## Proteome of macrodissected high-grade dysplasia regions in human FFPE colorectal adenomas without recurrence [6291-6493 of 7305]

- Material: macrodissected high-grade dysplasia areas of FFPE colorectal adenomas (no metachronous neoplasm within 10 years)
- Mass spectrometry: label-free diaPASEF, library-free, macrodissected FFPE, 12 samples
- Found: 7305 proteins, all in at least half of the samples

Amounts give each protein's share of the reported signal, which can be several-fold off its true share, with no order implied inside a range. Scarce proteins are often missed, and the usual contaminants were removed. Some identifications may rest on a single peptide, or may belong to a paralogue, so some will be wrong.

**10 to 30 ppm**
- ATP-binding cassette sub-family C member 10 (ABCC10)
- (Lyso)-N-acylphosphatidylethanolamine lipase (ABHD4)
- Tyrosine-protein kinase ABL1 (ABL1)
- Actin-binding LIM protein 2 (ABLIM2)
- Prostatic acid phosphatase (ACP3)
- Arf-GAP with dual PH domain-containing protein 2 (ADAP2)
- Beta-adducin (ADD2)
- Protein argonaute-3 (AGO3)
- Protein AHNAK2 (AHNAK2)
- A-kinase anchor protein 7 isoforms alpha and beta (AKAP7)
- RAC-alpha serine/threonine-protein kinase (AKT1)
- Anaphase-promoting complex subunit 10 (ANAPC10)
- Ankyrin repeat domain-containing protein 35 (ANKRD35)
- Amyloid-beta A4 precursor protein-binding family A member 1 (APBA1)
- DNA dC->dU-editing enzyme APOBEC-3F (APOBEC3F)
- Armadillo repeat-containing protein 5 (ARMC5)
- Histone chaperone ASF1B (ASF1B)
- Plasma membrane calcium-transporting ATPase 3 (ATP2B3)
- Copper-transporting ATPase 1 (ATP7A)
- BAG family molecular chaperone regulator 4 (BAG4)
- Beclin-1 (BECN1)
- Bridge-like lipid transfer protein family member 3A (BLTP3A)
- Breast cancer metastasis-suppressor 1 (BRMS1)
- Uncharacterized protein C11orf52 (C11orf52)
- UPF0688 protein C1orf174 (C1orf174)
- Uncharacterized protein C9orf50 (C9orf50)
- Carbonic anhydrase 4 (CA4)
- Calretinin (CALB2)
- Calpain-9 (CAPN9)
- Caspase recruitment domain-containing protein 11 (CARD11)
- Caspase-4 (CASP4)
- CD209 antigen (CD209)
- CD99 antigen-like protein 2 (CD99L2)
- Cell division cycle protein 23 homolog (CDC23)
- Anaphase-promoting complex subunit CDC26 (CDC26)
- Ceramide synthase 2 (CERS2)
- Complement factor H-related protein 1 (CFHR1)
- Serine/threonine-protein kinase Chk2 (CHEK2)
- Protein CLEC16A (CLEC16A)
- Chloride intracellular channel protein 3 (CLIC3)
- CKLF-like MARVEL transmembrane domain-containing protein 6 (CMTM6)
- Atypical kinase COQ8B, mitochondrial (COQ8B)
- Cytochrome c oxidase assembly protein COX18, mitochondrial (COX18)
- Cortactin-binding protein 2 (CTTNBP2)
- Cullin-7 (CUL7)
- Cytochrome P450 7B1 (CYP7B1)
- Diacylglycerol kinase zeta (DGKZ)
- Polyprenol dehydrogenase (DHRSX)
- Dynamin-binding protein (DNMBP)
- ER degradation-enhancing alpha-mannosidase-like protein 2 (EDEM2)
- EH domain-binding protein 1 (EHBP1)
- Eukaryotic translation initiation factor 2-alpha kinase 3 (EIF2AK3)
- EGF domain-specific O-linked N-acetylglucosamine transferase (EOGT)
- Exocyst complex component 3-like protein 2 (EXOC3L2)
- Exostosin-1 (EXT1)
- Protein FAM13A (FAM13A)
- Fanconi anemia group I protein (FANCI)
- Probable fibrosin-1 (FBRS)
- Tyrosine-protein kinase Fgr (FGR)
- FHF complex subunit HOOK-interacting protein 1A (FHIP1A)
- Fidgetin-like protein 1 (FIGNL1)
- Formin-like protein 2 (FMNL2)
- Protein furry homolog (FRY)
- Golgi-associated kinase 1B (GASK1B)
- Guanylate-binding protein 4 (GBP4)
- GDP-D-glucose phosphorylase 1 (GDPGP1)
- Guanine nucleotide-binding protein subunit alpha-15 (GNA15)
- Guanine nucleotide-binding protein-like 3-like protein (GNL3L)
- EKC/KEOPS complex subunit GON7 (GON7)
- G-protein coupled receptor family C group 5 member C (GPRC5C)
- Guanylate cyclase soluble subunit beta-1 (GUCY1B1)
- HEAT repeat-containing protein 6 (HEATR6)
- Hepatocyte nuclear factor 4-gamma (HNF4G)
- DNA-binding protein SMUBP-2 (IGHMBP2)
- Integrator complex subunit 2 (INTS2)
- Inter-alpha-trypsin inhibitor heavy chain H3 (ITIH3)
- Influenza virus NS1A-binding protein (IVNS1ABP)
- Iodotyrosine deiodinase 1 (IYD)
- Protein Jade-3 (JADE3)
- Voltage-gated potassium channel subunit beta-2 (KCNAB2)
- Intermediate conductance calcium-activated potassium channel protein 4 (KCNN4)
- BTB/POZ domain-containing protein KCTD16 (KCTD16)
- BTB/POZ domain-containing protein KCTD21 (KCTD21/KCTD1)
- Dyslexia-associated protein KIAA0319-like protein (KIAA0319L)
- Plasma kallikrein (KLKB1)
- KICSTOR complex protein kaptin (KPTN)
- Krev interaction trapped protein 1 (KRIT1)
- Kinase suppressor of Ras 1 (KSR1)
- LINE-1 type transposase domain-containing protein 1 (L1TD1)
- Laminin subunit alpha-2 (LAMA2)
- Leukocyte receptor cluster member 8 (LENG8)
- Galectin-7 (LGALS7)
- Leukocyte immunoglobulin-like receptor subfamily B member 1 (LILRB1)
- LIM domain-containing protein 2 (LIMD2)
- Phosphatidate phosphatase LPIN3 (LPIN3)
- Volume-regulated anion channel subunit LRRC8A (LRRC8A)
- E3 ubiquitin-protein ligase listerin (LTN1)
- Protein mab-21-like 4 (MAB21L4)
- Protein MAK16 homolog (MAK16)
- Alpha-mannosidase 2x (MAN2A2)
- Mitogen-activated protein kinase kinase kinase 7 (MAP3K7)
- Mitogen-activated protein kinase 10 (MAPK10)
- Mediator of RNA polymerase II transcription subunit 11 (MED11)
- Mediator of RNA polymerase II transcription subunit 22 (MED22)
- Melanotransferrin (MELTF)
- Menin (MEN1)
- RNA-binding protein MEX3D (MEX3D)
- Probable maltase-glucoamylase 2 (MGAM2)
- MLX-interacting protein (MLXIP)
- Macrophage metalloelastase (MMP12)
- 2-acylglycerol O-acyltransferase 2 (MOGAT2)
- Large ribosomal subunit protein bL34m (MRPL34)
- Neurobeachin-like protein 1 (NBEAL1)
- NADH dehydrogenase [ubiquinone] 1 alpha subcomplex subunit 1 (NDUFA1)
- Nebulin (NEB)
- Endonuclease 8-like 2 (NEIL2)
- Nucleolar complex protein 3 homolog (NOC3L)
- Mineralocorticoid receptor (NR3C2)
- Nuclear exosome regulator NRDE2 (NRDE2)
- 2'-5'-oligoadenylate synthase-like protein (OASL)
- Oxysterol-binding protein-related protein 1 (OSBPL1A)
- Esterase OVCA2 (OVCA2)
- Prolyl 3-hydroxylase 3 (P3H3)
- Presenilin-associated rhomboid-like protein, mitochondrial (PARL)
- InaD-like protein (PATJ)
- Pecanex-like protein 3 (PCNX3)
- High affinity cAMP-specific and IBMX-insensitive 3',5'-cyclic phosphodiesterase 8A (PDE8A)
- PHD finger protein 23 (PHF23)
- Phosphatidylinositol 4-kinase type 2-beta (PI4K2B)
- E3 SUMO-protein ligase PIAS1 (PIAS1)
- Phosphatidylinositol 4,5-bisphosphate 3-kinase catalytic subunit delta isoform (PIK3CD)
- 1-phosphatidylinositol 3-phosphate 5-kinase (PIKFYVE)
- Calcium-independent phospholipase A2-gamma (PNPLA8)
- GDP-fucose protein O-fucosyltransferase 2 (POFUT2)
- DNA polymerase alpha catalytic subunit (POLA1)
- DNA-directed RNA polymerase I subunit RPA43 (POLR1F)
- Serine/threonine-protein phosphatase 2A 56 kDa regulatory subunit beta isoform (PPP2R5B)
- Inactive tyrosine-protein kinase PRAG1 (PRAG1)
- PH and SEC7 domain-containing protein 4 (PSD4)
- PC4 and SFRS1-interacting protein (PSIP1)
- Phosphatidylserine synthase 1 (PTDSS1)
- Pentraxin-related protein PTX3 (PTX3)
- Pumilio homolog 2 (PUM2)
- tRNA pseudouridine synthase-like 1 (PUSL1)
- Poliovirus receptor (PVR)
- Rab11 family-interacting protein 3 (RAB11FIP3)
- Ras-related protein Rab-15 (RAB15)
- Ras-related protein Rab-24 (RAB24)
- Ras-related protein Rab-31 (RAB31)
- Rab-3A-interacting protein (RAB3IP)
- Ran-binding protein 6 (RANBP6)
- Ras GTPase-activating protein nGAP (RASAL2)
- Ras association domain-containing protein 2 (RASSF2)
- RNA-binding protein 45 (RBM45)
- Recombining binding protein suppressor of hairless (RBPJ)
- Roquin-1 (RC3H1)
- RanBP2-like and GRIP domain-containing protein 4 (RGPD4)
- Inactive rhomboid protein 1 (RHBDF1)
- Serine/threonine-protein kinase RIO1 (RIOK1)
- Probable ribosome biogenesis protein RLP24 (RSL24D1)
- Sterile alpha motif domain-containing protein 9 (SAMD9)
- Protein sel-1 homolog 3 (SEL1L3)
- Semaphorin-3C (SEMA3C)
- Serine incorporator 1 (SERINC1)
- Histone-lysine N-methyltransferase SETD1A (SETD1A)
- E3 ubiquitin-protein ligase SH3RF2 (SH3RF2)
- NAD-dependent protein deacylase sirtuin-6 (SIRT6)
- Spindle and kinetochore-associated protein 3 (SKA3)
- Solute carrier family 25 member 16 (SLC25A16)
- Mitochondrial glutathione transporter SLC25A40 (SLC25A40)
- Sphingomyelin phosphodiesterase (SMPD1)
- Alpha-synuclein (SNCA)
- Sphingosine kinase 2 (SPHK2)
- Alpha-N-acetylgalactosaminide alpha-2,6-sialyltransferase 6 (ST6GALNAC6)
- Signal transducer and activator of transcription 5B (STAT5B)
- Serine/threonine/tyrosine-interacting-like protein 2 (STYXL2)
- Synaptotagmin-like protein 4 (SYTL4)
- Serine/threonine-protein kinase TAO2 (TAOK2)
- Peroxynitrite isomerase THAP4 (THAP4)
- Torsin-3A (TOR3A)
- Thiamine pyrophosphokinase 1 (TPK1)
- Trafficking protein particle complex subunit 4 (TRAPPC4)
- tRNA dimethylallyltransferase (TRIT1)
- Testis-specific Y-encoded-like protein 1 (TSPYL1)
- Tetratricopeptide repeat protein 27 (TTC27)
- Tubulin alpha chain-like 3 (TUBAL3)
- Terminal uridylyltransferase 4 (TUT4)
- Thioredoxin domain-containing protein 11 (TXNDC11)
- Thioredoxin domain-containing protein 15 (TXNDC15)
- Tyrosine-protein kinase receptor TYRO3 (TYRO3)
- Peroxisomal leader peptide-processing protease (TYSND1)
- Ubiquitin-associated protein 1 (UBAP1)
- UDP-glucuronosyltransferase 3A1 (UGT3A1)
- Protein UXT (UXT)
- Vascular cell adhesion protein 1 (VCAM1)
- Vascular endothelial zinc finger 1 (VEZF1)
- WD repeat and HMG-box DNA-binding protein 1 (WDHD1)
- Protein WWC3 (WWC3)
- Xanthine dehydrogenase/oxidase (XDH)
- Zinc finger CCCH domain-containing protein 7B (ZC3H7B)
- Zinc finger FYVE domain-containing protein 26 (ZFYVE26)
- Zinc finger protein 574 (ZNF574)
- Zinc finger protein 787 (ZNF787)